Title: Proteins quantified in single human WM989-A6-G3 melanoma cells prepared by nPOP and measured by plexDIA

Individual cells of the human melanoma line WM989-A6-G3 were dispensed into nanolitre droplets on a fluorocarbon-coated glass slide, then lysed, digested with trypsin and labelled with mTRAQ tags in the droplets. Three single cells were pooled per run and quantified at the precursor (MS1) level by data-independent acquisition. This line is used to study melanoma cells primed for drug resistance, which form a distinct subpopulation within the culture.

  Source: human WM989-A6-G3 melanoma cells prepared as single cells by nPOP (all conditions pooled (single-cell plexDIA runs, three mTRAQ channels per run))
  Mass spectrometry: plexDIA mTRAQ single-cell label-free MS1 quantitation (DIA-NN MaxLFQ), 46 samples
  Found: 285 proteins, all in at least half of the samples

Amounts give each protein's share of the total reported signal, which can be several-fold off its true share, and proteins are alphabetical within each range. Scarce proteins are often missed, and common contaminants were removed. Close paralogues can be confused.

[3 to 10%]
{"gene_name": "ACTB/ACTG1", "description": "Actin, cytoplasmic 1"}
{"gene_name": "GAPDH", "description": "Glyceraldehyde-3-phosphate dehydrogenase"}
{"gene_name": "H2AX", "description": "Histone H2AX"}
{"gene_name": "H3C1/H3-4/H3C15", "description": "Histone H3.1"}
{"gene_name": "H4C1", "description": "Histone H4"}

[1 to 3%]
{"gene": "ALDOA", "protein_name": "Fructose-bisphosphate aldolase A"}
{"gene": "EEF1A1/EEF1A2/EEF1A1P5", "protein_name": "Elongation factor 1-alpha 1"}
{"gene": "ENO1", "protein_name": "Alpha-enolase"}
{"gene": "FLNA", "protein_name": "Filamin-A"}
{"gene": "HSPA8", "protein_name": "Heat shock cognate 71 kDa protein"}
{"gene": "LDHB", "protein_name": "L-lactate dehydrogenase B chain"}
{"gene": "NPM1", "protein_name": "Nucleophosmin"}
{"gene": "PFN1", "protein_name": "Profilin-1"}
{"gene": "PHGDH", "protein_name": "D-3-phosphoglycerate dehydrogenase"}
{"gene": "PKM", "protein_name": "Pyruvate kinase PKM"}
{"gene": "PRDX1", "protein_name": "Peroxiredoxin-1"}
{"gene": "PTMA", "protein_name": "Prothymosin alpha"}
{"gene": "RPL11", "protein_name": "Large ribosomal subunit protein uL5"}
{"gene": "RPL18A", "protein_name": "Large ribosomal subunit protein eL20"}
{"gene": "TUBA3C/TUBA3D/TUBA1B/…", "protein_name": "Tubulin alpha-3C chain"}
{"gene": "TUBB", "protein_name": "Tubulin beta chain"}
{"gene": "UBB/UBC/RPS27A/…", "protein_name": "Polyubiquitin-B"}
{"gene": "VIM", "protein_name": "Vimentin"}

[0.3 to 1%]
{"gene": "CALR", "protein_name": "Calreticulin"}
{"gene": "CAPG", "protein_name": "Macrophage-capping protein"}
{"gene": "CCT2", "protein_name": "T-complex protein 1 subunit beta"}
{"gene": "CFL1", "protein_name": "Cofilin-1"}
{"gene": "EEF1G", "protein_name": "Elongation factor 1-gamma"}
{"gene": "EIF4A1/EIF4A2", "protein_name": "Eukaryotic initiation factor 4A-I"}
{"gene": "EIF5A", "protein_name": "Eukaryotic translation initiation factor 5A-1"}
{"gene": "FEN1", "protein_name": "Flap endonuclease 1"}
{"gene": "GSN", "protein_name": "Gelsolin"}
{"gene": "H1-4/H1-3/H1-2", "protein_name": "Histone H1.4"}
{"gene": "H1-5", "protein_name": "Histone H1.5"}
{"gene": "H2BC12/H2BC12L/H2BC5/…", "protein_name": "Histone H2B type 1-K"}
{"gene": "HMGB1", "protein_name": "High mobility group protein B1"}
{"gene": "HNRNPD", "protein_name": "Heterogeneous nuclear ribonucleoprotein D0"}
{"gene": "HNRNPU", "protein_name": "Heterogeneous nuclear ribonucleoprotein U"}
{"gene": "HSP90AA1", "protein_name": "Heat shock protein HSP 90-alpha"}
{"gene": "HSP90AB1", "protein_name": "Heat shock protein HSP 90-beta"}
{"gene": "HSP90B1", "protein_name": "Endoplasmin"}
{"gene": "HSPA1A/HSPA1B", "protein_name": "Heat shock 70 kDa protein 1A"}
{"gene": "HSPB1", "protein_name": "Heat shock protein beta-1"}
{"gene": "HSPD1", "protein_name": "60 kDa heat shock protein, mitochondrial"}
{"gene": "LDHA", "protein_name": "L-lactate dehydrogenase A chain"}
{"gene": "LMNA", "protein_name": "Prelamin-A/C"}
{"gene": "MYH9", "protein_name": "Myosin-9"}
{"gene": "NCL", "protein_name": "Nucleolin"}
{"gene": "NME1", "protein_name": "Nucleoside diphosphate kinase A"}
{"gene": "PARK7", "protein_name": "Parkinson disease protein 7"}
{"gene": "PCNA", "protein_name": "Proliferating cell nuclear antigen"}
{"gene": "PDIA3", "protein_name": "Protein disulfide-isomerase A3"}
{"gene": "PGK1", "protein_name": "Phosphoglycerate kinase 1"}
{"gene": "PTMS", "protein_name": "Parathymosin"}
{"gene": "RAN", "protein_name": "GTP-binding nuclear protein Ran"}
{"gene": "RPL17", "protein_name": "Large ribosomal subunit protein uL22"}
{"gene": "RPL18", "protein_name": "Large ribosomal subunit protein eL18"}
{"gene": "RPL23A", "protein_name": "Large ribosomal subunit protein uL23"}
{"gene": "RPL27", "protein_name": "Large ribosomal subunit protein eL27"}
{"gene": "RPL6", "protein_name": "Large ribosomal subunit protein eL6"}
{"gene": "RPLP2", "protein_name": "Large ribosomal subunit protein P2"}
{"gene": "RPS6", "protein_name": "Small ribosomal subunit protein eS6"}
{"gene": "RPSA", "protein_name": "Small ribosomal subunit protein uS2"}
{"gene": "S100A6", "protein_name": "Protein S100-A6"}
{"gene": "SET", "protein_name": "Protein SET"}
{"gene": "TUBB4B", "protein_name": "Tubulin beta-4B chain"}
{"gene": "YBX1", "protein_name": "Y-box-binding protein 1"}
{"gene": "YWHAZ", "protein_name": "14-3-3 protein zeta/delta"}

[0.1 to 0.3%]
{"gene_name": "ACTN4", "protein": "Alpha-actinin-4"}
{"gene_name": "AHCY", "protein": "Adenosylhomocysteinase"}
{"gene_name": "AHNAK", "protein": "Neuroblast differentiation-associated protein AHNAK"}
{"gene_name": "ANXA2", "protein": "Annexin A2"}
{"gene_name": "APEX1", "protein": "DNA repair nuclease/redox regulator APEX1"}
{"gene_name": "ARHGDIA", "protein": "Rho GDP-dissociation inhibitor 1"}
{"gene_name": "ATOX1", "protein": "Copper transport protein ATOX1"}
{"gene_name": "ATP1A1", "protein": "Sodium/potassium-transporting ATPase subunit alpha-1"}
{"gene_name": "ATP5F1A", "protein": "ATP synthase F(1) complex subunit alpha, mitochondrial"}
{"gene_name": "ATP5F1B", "protein": "ATP synthase F(1) complex subunit beta, mitochondrial"}
{"gene_name": "CALU", "protein": "Calumenin"}
{"gene_name": "CAPZA1", "protein": "F-actin-capping protein subunit alpha-1"}
{"gene_name": "CBX3", "protein": "Chromobox protein homolog 3"}
{"gene_name": "CCT3", "protein": "T-complex protein 1 subunit gamma"}
{"gene_name": "CCT4", "protein": "T-complex protein 1 subunit delta"}
{"gene_name": "CCT8", "protein": "T-complex protein 1 subunit theta"}
{"gene_name": "CLIC1", "protein": "Chloride intracellular channel protein 1"}
{"gene_name": "CSTB", "protein": "Cystatin-B"}
{"gene_name": "CTSD", "protein": "Cathepsin D"}
{"gene_name": "CTTN", "protein": "Src substrate cortactin"}
{"gene_name": "CYCS", "protein": "Cytochrome c"}
{"gene_name": "DDX21", "protein": "Nucleolar RNA helicase 2"}
{"gene_name": "DDX5", "protein": "Probable ATP-dependent RNA helicase DDX5"}
{"gene_name": "DHX9", "protein": "ATP-dependent RNA helicase A"}
{"gene_name": "EEF2", "protein": "Elongation factor 2"}
{"gene_name": "EIF3CL/EIF3C", "protein": "Eukaryotic translation initiation factor 3 subunit C-like protein"}
{"gene_name": "EZR/MSN/RDX", "protein": "Ezrin"}
{"gene_name": "FASN", "protein": "Fatty acid synthase"}
{"gene_name": "FBL", "protein": "rRNA 2'-O-methyltransferase fibrillarin"}
{"gene_name": "GPI", "protein": "Glucose-6-phosphate isomerase"}
{"gene_name": "GSTO1", "protein": "Glutathione S-transferase omega-1"}
{"gene_name": "GSTP1", "protein": "Glutathione S-transferase P"}
{"gene_name": "HNRNPA1", "protein": "Heterogeneous nuclear ribonucleoprotein A1"}
{"gene_name": "HNRNPA2B1", "protein": "Heterogeneous nuclear ribonucleoproteins A2/B1"}
{"gene_name": "HNRNPC", "protein": "Heterogeneous nuclear ribonucleoproteins C1/C2"}
{"gene_name": "HNRNPF", "protein": "Heterogeneous nuclear ribonucleoprotein F"}
{"gene_name": "HNRNPK", "protein": "Heterogeneous nuclear ribonucleoprotein K"}
{"gene_name": "HSPA5", "protein": "Endoplasmic reticulum chaperone BiP"}
{"gene_name": "HSPA9", "protein": "Stress-70 protein, mitochondrial"}
{"gene_name": "KHSRP", "protein": "Far upstream element-binding protein 2"}
{"gene_name": "LGALS1", "protein": "Galectin-1"}
{"gene_name": "LGALS3", "protein": "Galectin-3"}
{"gene_name": "LRRC59", "protein": "Leucine-rich repeat-containing protein 59"}
{"gene_name": "MARCKS", "protein": "Myristoylated alanine-rich C-kinase substrate"}
{"gene_name": "MARCKSL1", "protein": "MARCKS-related protein"}
{"gene_name": "MTPN", "protein": "Myotrophin"}
{"gene_name": "NACA", "protein": "Nascent polypeptide-associated complex subunit alpha, muscle-specific form"}
{"gene_name": "NUMA1", "protein": "Nuclear mitotic apparatus protein 1"}
{"gene_name": "P4HB", "protein": "Protein disulfide-isomerase"}
{"gene_name": "PA2G4", "protein": "Proliferation-associated protein 2G4"}
{"gene_name": "PARP1", "protein": "Poly [ADP-ribose] polymerase 1"}
{"gene_name": "PDIA4", "protein": "Protein disulfide-isomerase A4"}
{"gene_name": "PEBP1", "protein": "Phosphatidylethanolamine-binding protein 1"}
{"gene_name": "PPIA", "protein": "Peptidyl-prolyl cis-trans isomerase A"}
{"gene_name": "PRDX2", "protein": "Peroxiredoxin-2"}
{"gene_name": "PRDX6", "protein": "Peroxiredoxin-6"}
{"gene_name": "PRKDC", "protein": "DNA-dependent protein kinase catalytic subunit"}
{"gene_name": "RAB5C", "protein": "Ras-related protein Rab-5C"}
{"gene_name": "RAB7A", "protein": "Ras-related protein Rab-7a"}
{"gene_name": "RPL10A", "protein": "Large ribosomal subunit protein uL1"}
{"gene_name": "RPL12", "protein": "Large ribosomal subunit protein uL11"}
{"gene_name": "RPL13", "protein": "Large ribosomal subunit protein eL13"}
{"gene_name": "RPL13A", "protein": "Large ribosomal subunit protein uL13"}
{"gene_name": "RPL21", "protein": "Large ribosomal subunit protein eL21"}
{"gene_name": "RPL22", "protein": "Large ribosomal subunit protein eL22"}
{"gene_name": "RPL23", "protein": "Large ribosomal subunit protein uL14"}
{"gene_name": "RPL28", "protein": "Large ribosomal subunit protein eL28"}
{"gene_name": "RPL29", "protein": "Large ribosomal subunit protein eL29"}
{"gene_name": "RPL3", "protein": "Large ribosomal subunit protein uL3"}
{"gene_name": "RPL34", "protein": "Large ribosomal subunit protein eL34"}
{"gene_name": "RPL35A", "protein": "Large ribosomal subunit protein eL33"}
{"gene_name": "RPL36A", "protein": "Large ribosomal subunit protein eL42"}
{"gene_name": "RPL4", "protein": "Large ribosomal subunit protein uL4"}
{"gene_name": "RPL5", "protein": "Large ribosomal subunit protein uL18"}
{"gene_name": "RPL7", "protein": "Large ribosomal subunit protein uL30"}
{"gene_name": "RPL7A", "protein": "Large ribosomal subunit protein eL8"}
{"gene_name": "RPL8", "protein": "Large ribosomal subunit protein uL2"}
{"gene_name": "RPLP0", "protein": "Large ribosomal subunit protein uL10"}
{"gene_name": "RPS10", "protein": "Small ribosomal subunit protein eS10"}
{"gene_name": "RPS11", "protein": "Small ribosomal subunit protein uS17"}
{"gene_name": "RPS12", "protein": "Small ribosomal subunit protein eS12"}
{"gene_name": "RPS13", "protein": "Small ribosomal subunit protein uS15"}
{"gene_name": "RPS14", "protein": "Small ribosomal subunit protein uS11"}
{"gene_name": "RPS16", "protein": "Small ribosomal subunit protein uS9"}
{"gene_name": "RPS18", "protein": "Small ribosomal subunit protein uS13"}
{"gene_name": "RPS19", "protein": "Small ribosomal subunit protein eS19"}
{"gene_name": "RPS2", "protein": "Small ribosomal subunit protein uS5"}
{"gene_name": "RPS20", "protein": "Small ribosomal subunit protein uS10"}
{"gene_name": "RPS25", "protein": "Small ribosomal subunit protein eS25"}
{"gene_name": "RPS3", "protein": "Small ribosomal subunit protein uS3"}
{"gene_name": "RPS3A", "protein": "Small ribosomal subunit protein eS1"}
{"gene_name": "RPS4X", "protein": "Small ribosomal subunit protein eS4, X isoform"}
{"gene_name": "RPS8", "protein": "Small ribosomal subunit protein eS8"}
{"gene_name": "RPS9", "protein": "Small ribosomal subunit protein uS4"}
{"gene_name": "SEPTIN9", "protein": "Septin-9"}
{"gene_name": "SERBP1", "protein": "SERPINE1 mRNA-binding protein 1"}
{"gene_name": "SFPQ", "protein": "Splicing factor, proline- and glutamine-rich"}
{"gene_name": "SHMT2", "protein": "Serine hydroxymethyltransferase, mitochondrial"}
{"gene_name": "SND1", "protein": "Staphylococcal nuclease domain-containing protein 1"}
{"gene_name": "SRSF1", "protein": "Serine/arginine-rich splicing factor 1"}
{"gene_name": "SRSF6", "protein": "Serine/arginine-rich splicing factor 6"}
{"gene_name": "ST13/ST13P4", "protein": "Hsc70-interacting protein"}
{"gene_name": "STMN1", "protein": "Stathmin"}
{"gene_name": "TKT", "protein": "Transketolase"}
{"gene_name": "TOP1", "protein": "DNA topoisomerase 1"}
{"gene_name": "TPM3", "protein": "Tropomyosin alpha-3 chain"}
{"gene_name": "TPM4", "protein": "Tropomyosin alpha-4 chain"}
{"gene_name": "TRAP1", "protein": "Heat shock protein 75 kDa, mitochondrial"}
{"gene_name": "TRIM28", "protein": "Transcription intermediary factor 1-beta"}
{"gene_name": "UBA1", "protein": "Ubiquitin-like modifier-activating enzyme 1"}
{"gene_name": "UBE2N/UBE2NL", "protein": "Ubiquitin-conjugating enzyme E2 N"}
{"gene_name": "VAT1", "protein": "Synaptic vesicle membrane protein VAT-1 homolog"}
{"gene_name": "XRCC5", "protein": "X-ray repair cross-complementing protein 5"}
{"gene_name": "XRCC6", "protein": "X-ray repair cross-complementing protein 6"}
{"gene_name": "YWHAB", "protein": "14-3-3 protein beta/alpha"}
{"gene_name": "YWHAE", "protein": "14-3-3 protein epsilon"}
{"gene_name": "YWHAG", "protein": "14-3-3 protein gamma"}

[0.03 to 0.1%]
{"gene": "ACAT1", "protein_name": "Acetyl-CoA acetyltransferase, mitochondrial"}
{"gene": "ACO2", "protein_name": "Aconitate hydratase, mitochondrial"}
{"gene": "AKR1A1", "protein_name": "Aldo-keto reductase family 1 member A1"}
{"gene": "ANXA5", "protein_name": "Annexin A5"}
{"gene": "CCT7", "protein_name": "T-complex protein 1 subunit eta"}
{"gene": "CDK2", "protein_name": "Cyclin-dependent kinase 2"}
{"gene": "CLTA", "protein_name": "Clathrin light chain A"}
{"gene": "CLTC", "protein_name": "Clathrin heavy chain 1"}
{"gene": "CSE1L", "protein_name": "Exportin-2"}
{"gene": "DDX39A/DDX39B", "protein_name": "ATP-dependent RNA helicase DDX39A"}
{"gene": "EBNA1BP2", "protein_name": "Probable rRNA-processing protein EBP2"}
{"gene": "EEF1D", "protein_name": "Elongation factor 1-delta"}
{"gene": "FH", "protein_name": "Fumarate hydratase, mitochondrial"}
{"gene": "FKBP4", "protein_name": "Peptidyl-prolyl cis-trans isomerase FKBP4"}
{"gene": "FMC1/LUC7L2", "protein_name": "Protein FMC1 homolog"}
{"gene": "FUBP1", "protein_name": "Far upstream element-binding protein 1"}
{"gene": "G6PD", "protein_name": "Glucose-6-phosphate 1-dehydrogenase"}
{"gene": "GANAB", "protein_name": "Neutral alpha-glucosidase AB"}
{"gene": "GARS1", "protein_name": "Glycine--tRNA ligase"}
{"gene": "HEBP1", "protein_name": "Heme-binding protein 1"}
{"gene": "HMGN1", "protein_name": "Non-histone chromosomal protein HMG-14"}
{"gene": "HNRNPAB", "protein_name": "Heterogeneous nuclear ribonucleoprotein A/B"}
{"gene": "HNRNPH1", "protein_name": "Heterogeneous nuclear ribonucleoprotein H"}
{"gene": "HSPH1", "protein_name": "Heat shock protein 105 kDa"}
{"gene": "ILF3", "protein_name": "Interleukin enhancer-binding factor 3"}
{"gene": "KPNA2", "protein_name": "Importin subunit alpha-1"}
{"gene": "KPNB1", "protein_name": "Importin subunit beta-1"}
{"gene": "LMNB1", "protein_name": "Lamin-B1"}
{"gene": "LRPPRC", "protein_name": "Leucine-rich PPR motif-containing protein, mitochondrial"}
{"gene": "MACROH2A1", "protein_name": "Core histone macro-H2A.1"}
{"gene": "MDH1", "protein_name": "Malate dehydrogenase, cytoplasmic"}
{"gene": "MDH2", "protein_name": "Malate dehydrogenase, mitochondrial"}
{"gene": "MSN", "protein_name": "Moesin"}
{"gene": "MTHFD1", "protein_name": "C-1-tetrahydrofolate synthase, cytoplasmic"}
{"gene": "MYH10", "protein_name": "Myosin-10"}
{"gene": "MYL12B/MYL12A", "protein_name": "Myosin regulatory light chain 12B"}
{"gene": "MYL6", "protein_name": "Myosin light polypeptide 6"}
{"gene": "NOLC1", "protein_name": "Nucleolar and coiled-body phosphoprotein 1"}
{"gene": "NSFL1C", "protein_name": "NSFL1 cofactor p47"}
{"gene": "NUDC", "protein_name": "Nuclear migration protein nudC"}
{"gene": "PABPC1", "protein_name": "Polyadenylate-binding protein 1"}
{"gene": "PAICS", "protein_name": "Bifunctional phosphoribosylaminoimidazole carboxylase/phosphoribosylaminoimidazole succinocarboxamide synthetase"}
{"gene": "PCBP2", "protein_name": "Poly(rC)-binding protein 2"}
{"gene": "PDIA6", "protein_name": "Protein disulfide-isomerase A6"}
{"gene": "PGD", "protein_name": "6-phosphogluconate dehydrogenase, decarboxylating"}
{"gene": "PHB1", "protein_name": "Prohibitin 1"}
{"gene": "PHB2", "protein_name": "Prohibitin-2"}
{"gene": "PLEC", "protein_name": "Plectin"}
{"gene": "PRMT1", "protein_name": "Protein arginine N-methyltransferase 1"}
{"gene": "PSME1", "protein_name": "Proteasome activator complex subunit 1"}
{"gene": "PYGB", "protein_name": "Glycogen phosphorylase, brain form"}
{"gene": "RACK1", "protein_name": "Small ribosomal subunit protein RACK1"}
{"gene": "RBMX", "protein_name": "RNA-binding motif protein, X chromosome"}
{"gene": "RCN1", "protein_name": "Reticulocalbin-1"}
{"gene": "RPL15", "protein_name": "Large ribosomal subunit protein eL15"}
{"gene": "RPL9", "protein_name": "Large ribosomal subunit protein uL6"}
{"gene": "RSL1D1", "protein_name": "Ribosomal L1 domain-containing protein 1"}
{"gene": "RUVBL2", "protein_name": "RuvB-like 2"}
{"gene": "S100A11", "protein_name": "Protein S100-A11"}
{"gene": "SEPTIN11", "protein_name": "Septin-11"}
{"gene": "SEPTIN2", "protein_name": "Septin-2"}
{"gene": "SLC25A5", "protein_name": "ADP/ATP translocase 2"}
{"gene": "SLC27A3", "protein_name": "Long-chain fatty acid transport protein 3"}
{"gene": "SLIRP", "protein_name": "SRA stem-loop-interacting RNA-binding protein, mitochondrial"}
{"gene": "SRSF2", "protein_name": "Serine/arginine-rich splicing factor 2"}
{"gene": "SSBP1", "protein_name": "Single-stranded DNA-binding protein, mitochondrial"}
{"gene": "STIP1", "protein_name": "Stress-induced-phosphoprotein 1"}
{"gene": "TALDO1", "protein_name": "Transaldolase"}
{"gene": "TCP1", "protein_name": "T-complex protein 1 subunit alpha"}
{"gene": "TIMM50", "protein_name": "Mitochondrial import inner membrane translocase subunit TIM50"}
{"gene": "TMPO", "protein_name": "Lamina-associated polypeptide 2, isoform alpha"}
{"gene": "TPI1", "protein_name": "Triosephosphate isomerase"}
{"gene": "TUFM", "protein_name": "Elongation factor Tu, mitochondrial"}
{"gene": "VCP", "protein_name": "Transitional endoplasmic reticulum ATPase"}
{"gene": "WDR1", "protein_name": "WD repeat-containing protein 1"}
{"gene": "YWHAQ", "protein_name": "14-3-3 protein theta"}

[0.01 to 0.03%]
{"symbol": "ALYREF", "protein": "THO complex subunit 4"}
{"symbol": "APRT", "protein": "Adenine phosphoribosyltransferase"}
{"symbol": "ATP5PF", "protein": "ATP synthase peripheral stalk subunit F6, mitochondrial"}
{"symbol": "CALD1", "protein": "Caldesmon"}
{"symbol": "CCT5", "protein": "T-complex protein 1 subunit epsilon"}
{"symbol": "CDC37", "protein": "Hsp90 co-chaperone Cdc37"}
{"symbol": "EIF4G1", "protein": "Eukaryotic translation initiation factor 4 gamma 1"}
{"symbol": "GLUD1", "protein": "Glutamate dehydrogenase 1, mitochondrial"}
{"symbol": "HADHB", "protein": "Trifunctional enzyme subunit beta, mitochondrial"}
{"symbol": "HNRNPA3", "protein": "Heterogeneous nuclear ribonucleoprotein A3"}
{"symbol": "IMMT", "protein": "MICOS complex subunit MIC60"}
{"symbol": "IMPDH2", "protein": "Inosine-5'-monophosphate dehydrogenase 2"}
{"symbol": "PRKAR1A", "protein": "cAMP-dependent protein kinase type I-alpha regulatory subunit"}
{"symbol": "RNH1", "protein": "Ribonuclease inhibitor"}
{"symbol": "RPL19", "protein": "Large ribosomal subunit protein eL19"}
{"symbol": "RPS26", "protein": "Small ribosomal subunit protein eS26"}
{"symbol": "SRM", "protein": "Spermidine synthase"}
{"symbol": "SUMO2", "protein": "Small ubiquitin-related modifier 2"}

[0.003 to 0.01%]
{"gene": "ATIC", "name": "Bifunctional purine biosynthesis protein ATIC"}
{"gene": "EIF2S1", "name": "Eukaryotic translation initiation factor 2 subunit 1"}
{"gene": "ELAVL1", "name": "ELAV-like protein 1"}
{"gene": "SLC25A13", "name": "Electrogenic aspartate/glutamate antiporter SLC25A13, mitochondrial"}
{"gene": "SNU13", "name": "NHP2-like protein 1"}
{"gene": "UGDH", "name": "UDP-glucose 6-dehydrogenase"}

Actin, core histones and glycolytic enzymes (GAPDH, LDHB, PKM, ENO1, ALDOA) lead the list, together with vimentin, the intermediate filament typical of melanoma cells. The serine-synthesis enzyme PHGDH ranks high, in line with its known elevation in many melanomas. The percentages are each protein's share of the total quantified signal, not absolute amounts. At single-cell input, quantification is biased towards abundant proteins.